SNAP91, Clathrin coat assembly protein AP180, Homo sapiens

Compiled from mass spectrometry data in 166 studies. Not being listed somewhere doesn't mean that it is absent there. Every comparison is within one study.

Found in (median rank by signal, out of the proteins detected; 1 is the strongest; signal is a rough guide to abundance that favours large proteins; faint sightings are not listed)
* dorsolateral prefrontal cortex [rank 110 of 2800 (1 study)]
* temporal lobe [rank 130 of 3800 (1 study)]
* CA1 region of hippocampus [rank 160 of 5300 (1 study)]
* frontal cortex [rank 130 of 3500 (6 studies, 100 to 160)]
* temporal cortex [rank 160 of 4800 (2 studies, 150 to 160)]
* occipital cortex [rank 140 of 3800 (1 study)]
* entorhinal cortex [rank 160 of 4800 (1 study)]
* parietal cortex [rank 150 of 3700 (1 study)]
* neural retina [rank 74 of 810 (1 study)]
* perirhinal cortex [rank 180 of 4900 (1 study)]
* premotor cortex [rank 170 of 3700 (1 study)]
* prefrontal cortex [rank 130 of 1600 (3 studies, 120 to 240)]
* brain [rank 220 of 3800 (7 studies, 140 to 350)]
* middle temporal gyrus [rank 200 of 3200 (1 study)]
* cerebral cortex [rank 260 of 4600 (6 studies, 160 to 570)]
* sensorimotor cortex [rank 220 of 3200 (1 study)]
* cerebellum [rank 260 of 3700 (5 studies, 220 to 500)]
* substantia nigra [rank 260 of 3200 (4 studies, 220 to 400)]
* hippocampus [rank 300 of 4100 (4 studies, 170 to 390)]
* amygdala [rank 200 of 1700 (1 study)]
* dentate gyrus [rank 350 of 4900 (1 study)]
* motor cortex [rank 280 of 3000 (1 study)]
* cerebellar cortex [rank 200 of 1500 (1 study)]
* medulla oblongata [rank 300 of 2900 (1 study)]
* iPSC-derived cortical neurons [rank 500 of 5500 (2 studies, 400 to 600)]
* Purkinje cells [rank 460 of 3400 (1 study)]
* olfactory bulb [rank 440 of 3000 (2 studies, 220 to 660)]
* brain parenchyma [rank 190 of 570 (1 study)]
* meninges [rank 410 of 2400 (1 study)]
* neurons [rank 660 of 5800 (1 study)]
* subplate [rank 260 of 830 (1 study)]
* placenta [rank 460 of 2500 (1 study)]
* iPSC-derived neurons [rank 790 of 6800 (4 studies, 380 to 1000)]
* brainstem [rank 620 of 4000 (1 study)]
* retina [rank 710 of 4100 (2 studies, 390 to 1000)]
* white matter [rank 600 of 2600 (5 studies, 140 to 760)]
* pheochromocytoma cells [rank 760 of 3600 (1 study)]
* spinal cord [rank 360 of 820 (1 study)]
* double-positive cells [rank 970 of 5800 (1 study)]
* high-grade glioma [rank 760 of 3500 (2 studies, 610 to 900)]
* glioblastoma [rank 1100 of 6400 (3 studies, 900 to 1900)]
* cortical organoids [rank 980 of 4900 (3 studies, 460 to 1800)]
* cortical neurons [rank 720 of 2200 (1 study)]
* iPSC-derived dopaminergic neurons [rank 1500 of 8800 (1 study)]
* striatum [rank 470 of 840 (1 study)]
* iPSC-derived midbrain dopaminergic neurons [rank 1300 of 6800 (2 studies, 550 to 2100)]
* anus [rank 820 of 2600 (1 study)]
* gingiva [rank 650 of 1400 (1 study)]
* BE(2)-C cells [rank 1500 of 7400 (1 study)]
* iPSC-derived neural cells [rank 1700 of 8300 (1 study)]
* cerebellar white matter [rank 570 of 890 (1 study)]
* midbrain organoids [rank 1300 of 4400 (2 studies, 390 to 2100)]
* appendix [rank 900 of 2000 (1 study)]
* telencephalic organoids [rank 1600 of 5900 (1 study)]
* medulloblastoma tumor [rank 1900 of 8300 (1 study)]
* cerebral organoids [rank 1600 of 5700 (6 studies, 1200 to 3000)]
* KCNR cells [rank 2100 of 8700 (1 study)]
* iPSC-derived neuronal cells [rank 1900 of 7600 (1 study)]
* colon [rank 1300 of 3400 (2 studies)]
* thyroid [rank 1100 of 2200 (1 study)]
* tonsil [rank 1100 of 2200 (1 study)]
* induced neurons [rank 1800 of 5900 (5 studies, 520 to 2900)]
* C-33 A cells [rank 930 of 1400 (1 study)]
* neural progenitor cells [rank 2100 of 6500 (2 studies, 2000 to 2200)]
* glioblastoma tumor [rank 1500 of 3100 (1 study)]
* adrenal gland [rank 1600 of 3600 (1 study)]
* hippocampal graft (Homo sapiens with Mus musculus) [rank 2400 of 7600 (1 study)]
* A2780 cells [rank 1300 of 2200 (1 study)]
* PEO1 cells [rank 2200 of 6300 (1 study)]
* cholangiocytes [rank 2500 of 7500 (1 study)]
* medulloblastoma [rank 2500 of 7700 (2 studies, 1900 to 3200)]
* semen [rank 1200 of 1800 (1 study)]
* urinary bladder [rank 2000 of 4600 (1 study)]
* Mast97 cells [rank 2800 of 8700 (1 study)]
* trigeminal ganglion [rank 1500 of 2300 (1 study)]
* pluripotent stem cell-derived neurons [rank 2000 of 4100 (1 study)]
* paraganglioma [rank 1900 of 3500 (1 study)]
* SH-SY5Y cells [rank 2800 of 7500 (9 studies, middle half 1800 to 3200)]
* SK-N-BE(2) cells [rank 2600 of 6600 (2 studies, 2500 to 2700)]
* cortical plate [rank 1700 of 2600 (1 study)]
* MAST109 cells [rank 3200 of 8700 (1 study)]
* stem cell-derived cardiomyocyte aggregates [rank 2400 of 4000 (1 study)]
* frontal lobe [rank 2000 of 2900 (1 study)]
* PeTa cells [rank 2400 of 3700 (1 study)]
* iPSC-derived retinal pigment epithelium [rank 3500 of 7600 (1 study)]
* pancreatic islets [rank 3600 of 6900 (1 study)]
* WaGa cells (Homo sapiens with Merkel cell polyomavirus) [rank 2800 of 4200 (1 study)]
* testis [rank 3400 of 5700 (1 study)]
* SK-N-BE(2) cells (Homo sapiens with Human alphaherpesvirus 3) [rank 3400 of 5600 (1 study)]
* HFFF-TERT fibroblasts (Homo sapiens with human cytomegalovirus) [rank 3600 of 5800 (1 study)]
* germinal vesicle oocytes [rank 3900 of 6000 (1 study)]
* 22Rv1 cells [rank 4000 of 6100 (2 studies, 3400 to 4600)]
* differentiated neural progenitor cells [rank 3900 of 5900 (1 study)]
* 2-cell embryo [rank 4100 of 6100 (1 study)]
* D283 Med cells [rank 5200 of 9600 (1 study)]
* iPSC-derived astrocytes (Homo sapiens with JC polyomavirus) [rank 4600 of 7600 (1 study)]
* DAOY cells [rank 4600 of 7000 (1 study)]
* TT cells [rank 5300 of 8100 (1 study)]
* NB1 cells [rank 5400 of 8300 (2 studies, 3700 to 7000)]
* SU.86.86 cells [rank 5300 of 7900 (1 study)]
* induced pluripotent stem cells [rank 5300 of 7700 (1 study)]
* Merkel cell carcinoma xenograft tumor (Homo sapiens with Mus musculus) [rank 6500 of 11000 (1 study)]

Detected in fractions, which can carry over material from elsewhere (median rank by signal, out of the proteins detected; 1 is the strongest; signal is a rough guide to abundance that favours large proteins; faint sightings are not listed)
* hippocampus, extracellular vesicles [rank 26 of 870 (1 study)]
* prefrontal cortex, extracellular vesicles [rank 26 of 820 (1 study)]
* caudate nucleus, extracellular vesicles [rank 29 of 840 (1 study)]
* brain, total lysate [rank 87 of 1100 (1 study)]
* hippocampus, lysis buffer extract [rank 180 of 4300 (1 study)]
* white matter, extracellular vesicles [rank 190 of 3500 (1 study)]
* hippocampus, RIPA buffer extract [rank 210 of 4200 (1 study)]
* frontal cortex, aggregate-depleted supernatant [rank 130 of 1500 (1 study)]
* cerebral cortex, synaptoneurosomes [rank 250 of 5400 (1 study)]
* retina, lysis buffer extract [rank 250 of 4400 (1 study)]
* frontal cortex, sarkosyl-insoluble fraction [rank 150 of 720 (1 study)]
* frontal cortex, high-speed pellet [rank 200 of 1100 (1 study)]
* brain white matter, myelin [rank 430 of 4600 (1 study)]
* cerebral cortex, microvessels [rank 510 of 6100 (1 study)]
* iPSC-derived motor neurons, synaptosomes [rank 380 of 3300 (1 study)]
* retina, RIPA buffer extract [rank 460 of 4600 (1 study)]
* angular gyrus, Sarkosyl-soluble fraction [rank 450 of 4000 (1 study)]
* cerebral cortex, synaptosomes [rank 210 of 840 (1 study)]
* Brodmann area 39 cortex, sarkosyl-insoluble fraction [rank 280 of 1200 (1 study)]
* substantia nigra, neuromelanin granules [rank 370 of 1800 (1 study)]
* prefrontal cortex, large extracellular vesicles [rank 290 of 1100 (1 study)]
* middle frontal gyrus, membranes [rank 380 of 1700 (1 study)]
* fetal cortex cerebroids, insoluble extracellular matrix fraction [rank 500 of 2500 (1 study)]
* brain, extracellular matrix [rank 350 of 1200 (1 study)]
* K562 cells, lysosomes [rank 630 of 3700 (1 study)]
* brain, sarkosyl-insoluble fraction [rank 570 of 2500 (1 study)]
* angular gyrus, sarkosyl-insoluble fraction [rank 1200 of 7500 (1 study)]
* spinal cord, synaptoneurosomes [rank 1400 of 5500 (1 study)]
* neuroblastoma xenograft, plasma membrane [rank 1300 of 4400 (1 study)]

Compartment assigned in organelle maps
* nucleus (UniProt gives cell membrane and membrane) [NCI-H1975 cells]
* plasma membrane [HEK293 cells]
* cytosol (UniProt gives cell membrane and membrane) [iPSC-CMs]

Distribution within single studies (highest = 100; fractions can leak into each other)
* pleura cancer cell lines 100, thyroid cancer cells 94, kidney cancer cell lines 75, biliary tract cancer cell lines 71, down to prostate cancer cell lines 38
* cortical neurons 100, induced pluripotent stem cells 5, neural progenitor cells 5
* subplate 100, spinal cord 82, striatum 51, cerebral cortex 43, down to lateral ganglionic eminence 16

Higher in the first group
* human cerebral organoids derived from stem cells | day 43 vs day 0 of differentiation | 2.2-fold (n=4)
* human cerebral organoids derived from stem cells | day 70 vs day 0 of differentiation | 4.5-fold (n=4)
* human cerebral organoids derived from stem cells | day 120 vs day 0 of differentiation | 4.8-fold (n=4)
* cortical neurons differentiated from human induced pluripotent stem cells vs neural progenitor cells differentiated from human induced pluripotent stem cells | neurons vs neural progenitor cells | 12-fold (n=6)
* 10-week cortical organoids differentiated from human induced pluripotent stem cells vs human induced pluripotent stem cells (UCLiOO017-A-1 line) | cortical organoids (IDMA medium) vs undifferentiated iPSCs | quantified only in IDMA organoid (n=3)
* 10-week cortical organoids differentiated from human induced pluripotent stem cells vs human induced pluripotent stem cells (UCLiOO017-A-1 line) | cortical organoids (BrainPhys medium) vs undifferentiated iPSCs | quantified only in BrainPhys organoid (n=3)
* human neural stem cells differentiated in culture for 14 days vs human neural stem cells in culture | 14 days of differentiation (PBS) vs undifferentiated | quantified only in PBS (n=3)
* human HEK cells with inducible His-tagged SPG7 | doxycycline-induced SPG7 E409Q vs uninduced (DMSO) | 2.3-fold (n=5)
* human hiPSC-derived Ngn2-induced neurons vs human hiPSCs | Ngn2-induced neurons (18 days) vs hiPSCs | 63-fold (n=2)
* H9 human embryonic stem cells differentiating into induced neurons by NGN2 induction | day 1 vs day 0 of neuronal differentiation | 1.7-fold (n=2)
* H9 human embryonic stem cells differentiating into induced neurons by NGN2 induction | day 2 vs day 0 of neuronal differentiation | 1.9-fold (n=2)
* H9 human embryonic stem cells differentiating into induced neurons by NGN2 induction | day 4 vs day 0 of neuronal differentiation | 1.9-fold (n=2)
* H9 human embryonic stem cells differentiating into induced neurons by NGN2 induction | day 6 vs day 0 of neuronal differentiation | 2.1-fold (n=2); this study has 3 more such comparisons
* human iPSC-derived NGN2-induced glial-free excitatory neurons (igNeurons) differentiated from iPSCs | 9 days of differentiation vs undifferentiated iPSCs | 27-fold (n=3)
* human iPSC-derived NGN2-induced glial-free excitatory neurons (igNeurons) differentiated from iPSCs | day 15 vs day 9 of differentiation | 1.7-fold (n=3)
* human iPSC-derived NGN2-induced glial-free excitatory neurons (igNeurons) differentiated from iPSCs | day 40 neurons vs undifferentiated iPSCs | 94-fold (n=3)
* human iPSC-derived cells carrying doxycycline-inducible NGN2, cultured feeder-free | day 7 of neuronal induction vs undifferentiated iPSCs | quantified only in Day 7 neurons (n=3)
* human iPSC-derived cells carrying doxycycline-inducible NGN2, cultured feeder-free | day 14 of neuronal induction vs undifferentiated iPSCs | quantified only in Day 14 neurons (n=3)
* human iPSC-derived cardiomyocytes | day 60 vs day 5 of maturation, wild type | 13-fold (n=3)
* human iPSC-derived cardiomyocytes | day 60 vs day 5 of maturation, cTnC D65A mutant | quantified only in D65A day 60 flat (n=3)
* human KOLF2.1J iPSCs differentiated into neurons in culture | day 7 of neuronal differentiation vs undifferentiated iPSCs | 7.5-fold (n=5)
* human KOLF2.1J iPSCs differentiated into neurons in culture | day 10 of neuronal differentiation vs undifferentiated iPSCs | 12-fold (n=5)
* human KOLF2.1J iPSCs differentiated into neurons in culture | day 14 of neuronal differentiation vs undifferentiated iPSCs | 25-fold (n=5)
* human KOLF2.1J iPSCs differentiated into neurons in culture | day 21 of neuronal differentiation vs undifferentiated iPSCs | 38-fold (n=5)
* human KOLF2.1J iPSCs differentiated into neurons in culture | day 28 of neuronal differentiation vs undifferentiated iPSCs | 44-fold (n=5)
* human NGN3-inducible iPSC-derived neurons (NGN3m line) differentiated in culture | day 5 vs day 3 of doxycycline-induced NGN3 differentiation | quantified only in Day 5 (n=3)
* human LUHMES cells differentiated towards neurons in culture | day 15 of differentiation vs day 0, wild type | quantified only in WT day 15 (n=3)
* human iPSC-derived patterned motor neurons | differentiation time point 10 vs time point 1 | 11-fold (n=2)
* human NCI-H1944 lung adenocarcinoma cells | IFN-γ (48 h) vs no IFN-γ, both with PTP4A1 siRNA | 1.5-fold (n=3)
* human SH-SY5Y neuroblastoma cells | differentiated vs undifferentiated, wild type | quantified only in Diff WT (n=3)
* intact dorsal forebrain-enriched telencephalic organoids grown from human H9 embryonic stem cells | day 60 vs day 40 | 1.6-fold (n=3)
* intact dorsal forebrain-enriched telencephalic organoids grown from human H9 embryonic stem cells | day 90 vs day 60 | 1.5-fold (n=3)
* PMA-differentiated human THP-1 macrophages | MVA infection (12 h) vs mock-infected (12 h) | 1.4-fold (n=2)
* PMA-differentiated human THP-1 macrophages | MVA infection with cytosine arabinoside (12 h) vs mock-infected (12 h) | 1.5-fold (n=2)
* human VCaP prostate cancer cells after 2 days in hormone-deprived medium | 1 nM R1881 for 14 h vs DMSO | 1.9-fold (n=3)
* human WaGa Merkel cell carcinoma cells | TA shRNA knockdown vs no knockdown, both with doxycycline for 9 days | 2.2-fold (n=3)
* human WaGa Merkel cell carcinoma cells | TA shRNA knockdown vs wild type (10 days) | 2-fold (n=3)

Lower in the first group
* angular gyrus of human brain, sarkosyl-insoluble fraction | Alzheimer's disease vs age-matched controls | 1.5-fold (n=44)
* primary human intrahepatic cholangiocytes grown in culture | 3 µM Compound X (18 h) vs DMSO vehicle | 1.9-fold (n=3)
* human HEK293 wild-type cells | hypoxia (1% O2, 1 week) vs normoxia (21% O2) | 2.6-fold (n=3)
* lysosomes isolated by Lyso-IP from human K562 CRISPRi cells (total lysosomal extract) | ATP6V1E1 knockdown vs non-targeting control | 2.9-fold (n=3)
* hSYN1::dTomato-positive cells FACS-sorted from telencephalic organoids grown from human H9 dual reporter stem cells | day 120 vs day 40 in hSYN1::dTomato+ neurons | 1.4-fold (n=3)
* neurons differentiated from human pluripotent stem cells | fragile X syndrome vs control | 1.7-fold (n=4)
* human induced pluripotent stem cell-derived retinal pigment epithelium monolayers | 48 h after enzymatic dissociation vs undissociated monolayer | 1.6-fold (n=3)
* human SH-SY5Y neuroblastoma cells | differentiation for 10 days vs undifferentiated, wild type | quantified only in WT undifferentiated (n=3)
* human UM-Chor1 chordoma cells expressing Cas9 | TBXT-inhibiting DARPin D4 vs control DARPin E3_5, both with non-targeting sgRNA | 1.7-fold (n=3)

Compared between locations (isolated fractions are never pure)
* cortical brain tissue of healthy adult humans | isolated cerebral vessels vs bulk cortical tissue | 11-fold lower (n=4)
* Homo sapiens | hSYN1::dTomato+ neurons vs SOX2::EGFP+ progenitors at day 40 | 3.4-fold higher (n=3)
* Homo sapiens | hSYN1::dTomato+ neurons vs SOX2::EGFP+ progenitors at day 60 | 3.2-fold higher (n=3)
* Homo sapiens | hSYN1::dTomato+ neurons vs SOX2::EGFP+ progenitors at day 90 | 2.3-fold higher (n=3)
* Homo sapiens | hSYN1::dTomato+ neurons vs SOX2::EGFP+ progenitors at day 120 | 2.1-fold higher (n=3)
* Homo sapiens | islets vs exocrine tissue, non-pregnant | 6-fold higher (n=6)
* laser-microdissected formalin-fixed post-mortem human brain tissue | white matter vs cortex in control brain | 2.3-fold lower (n=3)